**Caenorhabditis elegans ugt-9 (UDP-GlucuronosylTransferase)**

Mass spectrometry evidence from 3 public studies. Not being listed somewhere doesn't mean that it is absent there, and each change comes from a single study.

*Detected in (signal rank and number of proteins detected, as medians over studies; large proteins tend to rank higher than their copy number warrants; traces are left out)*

• young adult — no. 2900 of 4900 (1 study)
• whole animal — no. 3600 of 6000 (1 study)

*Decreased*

• whole L1 larvae of Caenorhabditis elegans (wild type N2) | UV-B (60 mJ/cm2, 6 h) vs mock treatment | 2.3x (n=5)
• whole L1 larvae of Caenorhabditis elegans lin-52(n771) mutants | UV-B (60 mJ/cm2, 6 h) vs mock treatment | 2.7x (n=5)